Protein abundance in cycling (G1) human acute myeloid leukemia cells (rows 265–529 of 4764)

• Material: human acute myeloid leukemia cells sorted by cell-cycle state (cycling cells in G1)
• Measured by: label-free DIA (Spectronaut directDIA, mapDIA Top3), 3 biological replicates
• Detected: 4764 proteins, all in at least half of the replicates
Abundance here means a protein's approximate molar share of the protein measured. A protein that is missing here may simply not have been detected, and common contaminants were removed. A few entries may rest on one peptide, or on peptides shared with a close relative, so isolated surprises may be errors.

Rank	Gene	Protein name	Share (ppm)
265	HDGF	Hepatoma-derived growth factor	630
266	DDX39B	Spliceosome RNA helicase DDX39B	630
267	NASP	Nuclear autoantigenic sperm protein	630
268	UBE2V1	Ubiquitin-conjugating enzyme E2 variant 1	630
269	ARPC3	Actin-related protein 2/3 complex subunit 3	630
270	HNRNPD	Heterogeneous nuclear ribonucleoprotein D0	630
271	RPS26	Small ribosomal subunit protein eS26	630
272	FUS	RNA-binding protein FUS	620
273	RPS17	Small ribosomal subunit protein eS17	620
274	ELAVL1	ELAV-like protein 1	620
275	RANBP1	Ran-specific GTPase-activating protein	620
276	HADH	Hydroxyacyl-coenzyme A dehydrogenase, mitochondrial	620
277	MAN2B1	Lysosomal alpha-mannosidase	620
278	PGLS	6-phosphogluconolactonase	620
279	SCCPDH	Saccharopine dehydrogenase-like oxidoreductase	620
280	PAICS	Bifunctional phosphoribosylaminoimidazole carboxylase/phosphoribosylaminoimidazole succinocarboxamide synthetase	610
281	TMPO	Lamina-associated polypeptide 2, isoform alpha	610
282	RALY	RNA-binding protein Raly	610
283	UGP2	UTP--glucose-1-phosphate uridylyltransferase	610
284	HINT1	Adenosine 5'-monophosphoramidase HINT1	600
285	RPS28	Small ribosomal subunit protein eS28	600
286	GMFG	Glia maturation factor gamma	590
287	ACTN1	Alpha-actinin-1	590
288	SNRPD2	Small nuclear ribonucleoprotein Sm D2	590
289	GOT2	Aspartate aminotransferase, mitochondrial	590
290	HNRNPF	Heterogeneous nuclear ribonucleoprotein F	590
291	RPL24	Large ribosomal subunit protein eL24	580
292	RAP1B	Ras-related protein Rap-1b	580
293	DDOST	Dolichyl-diphosphooligosaccharide--protein glycosyltransferase 48 kDa subunit	580
294	SF3B3	Splicing factor 3B subunit 3	570
295	NDUFA4	Cytochrome c oxidase subunit NDUFA4	570
296	UQCRFS1	Cytochrome b-c1 complex subunit Rieske, mitochondrial	570
297	PSMA4	Proteasome subunit alpha type-4	570
298	SUMO3	Small ubiquitin-related modifier 3	570
299	LBR	Delta(14)-sterol reductase LBR	570
300	CORO1A	Coronin-1A	570
301	VAT1	Synaptic vesicle membrane protein VAT-1 homolog	560
302	DEK	Protein DEK	560
303	ATP2A3	Sarcoplasmic/endoplasmic reticulum calcium ATPase 3	560
304	MTHFD1	C-1-tetrahydrofolate synthase, cytoplasmic	560
305	PA2G4	Proliferation-associated protein 2G4	560
306	APEH	Acylamino-acid-releasing enzyme	560
307	SNRPE	Small nuclear ribonucleoprotein E	550
308	CCAR2	Cell cycle and apoptosis regulator protein 2	550
309	ACADVL	Very long-chain specific acyl-CoA dehydrogenase, mitochondrial	540
310	ECH1	Delta(3,5)-Delta(2,4)-dienoyl-CoA isomerase, mitochondrial	540
311	HNRNPUL1	Heterogeneous nuclear ribonucleoprotein U-like protein 1	540
312	PARK7	Parkinson disease protein 7	540
313	ATP5F1C	ATP synthase F(1) complex subunit gamma, mitochondrial	540
314	CCT8	T-complex protein 1 subunit theta	540
315	EIF4H	Eukaryotic translation initiation factor 4H	540
316	PRKDC	DNA-dependent protein kinase catalytic subunit	530
317	ARF3/ARF1	ADP-ribosylation factor 3	530
318	HSPA1A/HSPA1B	Heat shock 70 kDa protein 1A	530
319	TRA2B	Transformer-2 protein homolog beta	530
320	PRPF19	Pre-mRNA-processing factor 19	530
321	TRIM28	Transcription intermediary factor 1-beta	530
322	PSMB8	Proteasome subunit beta type-8	530
323	SYPL1	Synaptophysin-like protein 1	520
324	SLC25A6	ADP/ATP translocase 3	520
325	RPS21	Small ribosomal subunit protein eS21	520
326	SARNP	SAP domain-containing ribonucleoprotein	520
327	RPS10	Small ribosomal subunit protein eS10	510
328	PTMA	Prothymosin alpha	510
329	CTSG	Cathepsin G	510
330	PHB2	Prohibitin-2	510
331	EIF3F	Eukaryotic translation initiation factor 3 subunit F	510
332	ATP5MF	ATP synthase F(0) complex subunit f, mitochondrial	510
333	EEF1D	Elongation factor 1-delta	510
334	HNRNPA3	Heterogeneous nuclear ribonucleoprotein A3	510
335	FUBP1	Far upstream element-binding protein 1	510
336	PYGL	Glycogen phosphorylase, liver form	500
337	ATP6V1A	V-type proton ATPase catalytic subunit A	500
338	PDHA1	Pyruvate dehydrogenase E1 component subunit alpha, somatic form, mitochondrial	500
339	GLO1	Lactoylglutathione lyase	500
340	GART	Trifunctional purine biosynthetic protein adenosine-3	490
341	AKR1B1	Aldo-keto reductase family 1 member B1	490
342	HSD17B4	Peroxisomal multifunctional enzyme type 2	490
343	MCM5	DNA replication licensing factor MCM5	490
344	CDC37	Hsp90 co-chaperone Cdc37	490
345	DLD	Dihydrolipoyl dehydrogenase, mitochondrial	490
346	HADHB	Trifunctional enzyme subunit beta, mitochondrial	480
347	RPL29	Large ribosomal subunit protein eL29	480
348	RPL38	Large ribosomal subunit protein eL38	480
349	RPS27L	Ribosomal protein eS27-like	480
350	U2AF2	Splicing factor U2AF 65 kDa subunit	480
351	COX5A	Cytochrome c oxidase subunit 5A, mitochondrial	480
352	ARL6IP5	PRA1 family protein 3	480
353	PHGDH	D-3-phosphoglycerate dehydrogenase	470
354	EFHD2	EF-hand domain-containing protein D2	470
355	H1-10	Histone H1.10	470
356	OSGEP	tRNA N6-adenosine threonylcarbamoyltransferase	470
357	CAPZA1	F-actin-capping protein subunit alpha-1	470
358	HLA-B	HLA class I histocompatibility antigen, B alpha chain	470
359	TPM4	Tropomyosin alpha-4 chain	470
360	COMT	Catechol O-methyltransferase	470
361	P4HB	Protein disulfide-isomerase	470
362	ICAM3	Intercellular adhesion molecule 3	470
363	YWHAH	14-3-3 protein eta	460
364	NACA	Nascent polypeptide-associated complex subunit alpha, muscle-specific form	460
365	FLNA	Filamin-A	460
366	CPSF6	Cleavage and polyadenylation specificity factor subunit 6	460
367	PSPC1	Paraspeckle component 1	460
368	GLUD1	Glutamate dehydrogenase 1, mitochondrial	460
369	DHX9	ATP-dependent RNA helicase A	460
370	MCM6	DNA replication licensing factor MCM6	460
371	PSMC2	26S proteasome regulatory subunit 7	460
372	EWSR1	RNA-binding protein EWS	460
373	VAMP8	Vesicle-associated membrane protein 8	460
374	RPN1	Dolichyl-diphosphooligosaccharide--protein glycosyltransferase subunit 1	450
375	HDAC1	Histone deacetylase 1	450
376	ADH5	Alcohol dehydrogenase class-3	450
377	FKBP3	Peptidyl-prolyl cis-trans isomerase FKBP3	450
378	VDAC2	Non-selective voltage-gated ion channel VDAC2	450
379	RNPS1	RNA-binding protein with serine-rich domain 1	450
380	MZB1	Marginal zone B- and B1-cell-specific protein	450
381	CBX3	Chromobox protein homolog 3	440
382	SF3B2	Splicing factor 3B subunit 2	440
383	VDAC3	Non-selective voltage-gated ion channel VDAC3	440
384	ARPC1B	Actin-related protein 2/3 complex subunit 1B	440
385	COX6C	Cytochrome c oxidase subunit 6C	440
386	ATP5PB	ATP synthase peripheral stalk subunit b, mitochondrial	440
387	ARHGDIA	Rho GDP-dissociation inhibitor 1	440
388	RPL28	Large ribosomal subunit protein eL28	430
389	CCT7	T-complex protein 1 subunit eta	430
390	PRKCSH	Glucosidase 2 subunit beta	430
391	STT3A	Dolichyl-diphosphooligosaccharide--protein glycosyltransferase subunit STT3A	430
392	MCM4	DNA replication licensing factor MCM4	430
393	RTN4	Reticulon-4	430
394	APRT	Adenine phosphoribosyltransferase	430
395	ARHGDIB	Rho GDP-dissociation inhibitor 2	430
396	NUTF2	Nuclear transport factor 2	430
397	ESD	S-formylglutathione hydrolase	430
398	TSN	Translin	430
399	CDC42	Cell division control protein 42 homolog	430
400	ATP1A1	Sodium/potassium-transporting ATPase subunit alpha-1	420
401	PSMB3	Proteasome subunit beta type-3	420
402	GPX1	Glutathione peroxidase 1	420
403	ARPC5	Actin-related protein 2/3 complex subunit 5	420
404	PABPN1	Polyadenylate-binding protein 2	420
405	SNRNP70	U1 small nuclear ribonucleoprotein 70 kDa	420
406	FAH	Fumarylacetoacetase	420
407	SNRPB/SNRPN	Small nuclear ribonucleoprotein-associated proteins B and B'	410
408	RPA1	Replication protein A 70 kDa DNA-binding subunit	410
409	FH	Fumarate hydratase, mitochondrial	410
410	TPP1	Tripeptidyl-peptidase 1	410
411	DDT	D-dopachrome decarboxylase	410
412	ANXA7	Annexin A7	410
413	RTCB	RNA-splicing ligase RtcB homolog	410
414	BUB3	Mitotic checkpoint protein BUB3	410
415	API5	Apoptosis inhibitor 5	410
416	RBM14	RNA-binding protein 14	410
417	SOD2	Superoxide dismutase [Mn], mitochondrial	410
418	ABHD14B	Putative protein-lysine deacylase ABHD14B	400
419	CAND1	Cullin-associated NEDD8-dissociated protein 1	400
420	IQGAP2	Ras GTPase-activating-like protein IQGAP2	400
421	EIF4A3	Eukaryotic initiation factor 4A-III	400
422	EPRS1	Bifunctional glutamate/proline--tRNA ligase	400
423	SQOR	Sulfide:quinone oxidoreductase, mitochondrial	400
424	SNRPA	U1 small nuclear ribonucleoprotein A	400
425	EIF6	Eukaryotic translation initiation factor 6	400
426	SHMT2	Serine hydroxymethyltransferase, mitochondrial	400
427	RBBP7	Histone-binding protein RBBP7	400
428	GTF2I	General transcription factor II-I	400
429	HNRNPA0	Heterogeneous nuclear ribonucleoprotein A0	400
430	SSRP1	FACT complex subunit SSRP1	400
431	COX7A2	Cytochrome c oxidase subunit 7A2, mitochondrial	390
432	SPN	Leukosialin	390
433	OCIAD1	OCIA domain-containing protein 1	390
434	CPVL	Probable serine carboxypeptidase CPVL	390
435	DDX5	Probable ATP-dependent RNA helicase DDX5	390
436	SRP9	Signal recognition particle 9 kDa protein	390
437	PSME1	Proteasome activator complex subunit 1	390
438	ALDH9A1	4-trimethylaminobutyraldehyde dehydrogenase	390
439	SSBP1	Single-stranded DNA-binding protein, mitochondrial	390
440	NAP1L1	Nucleosome assembly protein 1-like 1	390
441	NNT	NAD(P) transhydrogenase, mitochondrial	390
442	DLST	Dihydrolipoyllysine-residue succinyltransferase component of 2-oxoglutarate dehydrogenase complex, mitochondrial	390
443	OLA1	Obg-like ATPase 1	390
444	NUMA1	Nuclear mitotic apparatus protein 1	390
445	APMAP	Adipocyte plasma membrane-associated protein	390
446	CYRIB	CYFIP-related Rac1 interactor B	390
447	AKR7A2	Aflatoxin B1 aldehyde reductase member 2	390
448	GSTK1	Glutathione S-transferase kappa 1	390
449	DDAH2	Putative hydrolase DDAH2	380
450	ECHS1	Enoyl-CoA hydratase, mitochondrial	380
451	ATP5ME	ATP synthase F(0) complex subunit e, mitochondrial	380
452	FSCN1	Fascin	380
453	SEPTIN2	Septin-2	380
454	RAB5A	Ras-related protein Rab-5A	380
455	PDHB	Pyruvate dehydrogenase E1 component subunit beta, mitochondrial	380
456	SRI	Sorcin	380
457	LAMP2	Lysosome-associated membrane glycoprotein 2	380
458	EIF3I	Eukaryotic translation initiation factor 3 subunit I	380
459	HCLS1	Hematopoietic lineage cell-specific protein	380
460	MAGOH/MAGOHB	Protein mago nashi homolog	370
461	SYNCRIP	Heterogeneous nuclear ribonucleoprotein Q	370
462	ERLIN2	Erlin-2	370
463	UBA1	Ubiquitin-like modifier-activating enzyme 1	370
464	ERP44	Endoplasmic reticulum resident protein 44	370
465	AHSA1	Activator of 90 kDa heat shock protein ATPase homolog 1	370
466	FARSB	Phenylalanine--tRNA ligase beta subunit	370
467	VARS1	Valine--tRNA ligase	370
468	CPNE1	Copine-1	370
469	DUT	Deoxyuridine 5'-triphosphate nucleotidohydrolase, mitochondrial	370
470	RPS24	Small ribosomal subunit protein eS24	370
471	PFKP	ATP-dependent 6-phosphofructokinase, platelet type	370
472	TXNDC5	Thioredoxin domain-containing protein 5	370
473	LUC7L2	Putative RNA-binding protein Luc7-like 2	370
474	SERBP1	SERPINE1 mRNA-binding protein 1	370
475	EIF3B	Eukaryotic translation initiation factor 3 subunit B	360
476	ARHGAP25	Rho GTPase-activating protein 25	360
477	BANF1	Barrier-to-autointegration factor	360
478	GANAB	Neutral alpha-glucosidase AB	360
479	CYCS	Cytochrome c	360
480	PTPN6	Tyrosine-protein phosphatase non-receptor type 6	360
481	HNRNPAB	Heterogeneous nuclear ribonucleoprotein A/B	360
482	CTSC	Dipeptidyl peptidase 1	360
483	LSP1	Lymphocyte-specific protein 1	360
484	PRSS57	Serine protease 57	360
485	IARS1	Isoleucine--tRNA ligase, cytoplasmic	350
486	ACP1	Low molecular weight phosphotyrosine protein phosphatase	350
487	VPS26A	Vacuolar protein sorting-associated protein 26A	350
488	ANXA2	Annexin A2	350
489	TMT1A	Thiol S-methyltransferase TMT1A	350
490	CYB5R3	NADH-cytochrome b5 reductase 3	350
491	SCP2	Sterol carrier protein 2	350
492	NAP1L4	Nucleosome assembly protein 1-like 4	350
493	EIF3L	Eukaryotic translation initiation factor 3 subunit L	350
494	NUCKS1	Nuclear ubiquitous casein and cyclin-dependent kinase substrate 1	350
495	CD82	CD82 antigen	350
496	CACYBP	Calcyclin-binding protein	350
497	MAT2A	S-adenosylmethionine synthase isoform type-2	350
498	AKR1C3	Aldo-keto reductase family 1 member C3	350
499	RUVBL1	RuvB-like 1	350
500	CCT5	T-complex protein 1 subunit epsilon	350
501	ACAT1	Acetyl-CoA acetyltransferase, mitochondrial	350
502	PRPS1	Ribose-phosphate pyrophosphokinase 1	350
503	EIF3G	Eukaryotic translation initiation factor 3 subunit G	340
504	YWHAQ	14-3-3 protein theta	340
505	PDCD4	Programmed cell death protein 4	340
506	PSMB4	Proteasome subunit beta type-4	340
507	ANXA11	Annexin A11	340
508	RPS23	Small ribosomal subunit protein uS12	340
509	RNH1	Ribonuclease inhibitor	340
510	SMARCC1	SWI/SNF complex subunit SMARCC1	340
511	ATP5F1D	ATP synthase F(1) complex subunit delta, mitochondrial	340
512	AK3	GTP:AMP phosphotransferase AK3, mitochondrial	340
513	ETF1	Eukaryotic peptide chain release factor subunit 1	340
514	UQCRC2	Cytochrome b-c1 complex subunit 2, mitochondrial	340
515	PSMB6	Proteasome subunit beta type-6	340
516	PNP	Purine nucleoside phosphorylase	340
517	SRSF9	Serine/arginine-rich splicing factor 9	340
518	TMSB4X	Thymosin beta-4	340
519	LTA4H	Leukotriene A-4 hydrolase	340
520	HSD17B10	3-hydroxyacyl-CoA dehydrogenase type-2	340
521	GRHPR	Glyoxylate reductase/hydroxypyruvate reductase	340
522	NUDT21	Cleavage and polyadenylation specificity factor subunit 5	340
523	PSIP1	PC4 and SFRS1-interacting protein	330
524	PRMT1	Protein arginine N-methyltransferase 1	330
525	STT3B	Dolichyl-diphosphooligosaccharide--protein glycosyltransferase subunit STT3B	330
526	THRAP3	Thyroid hormone receptor-associated protein 3	330
527	ZYX	Zyxin	330
528	CAPN1	Calpain-1 catalytic subunit	330
529	PGM2	Phosphopentomutase	330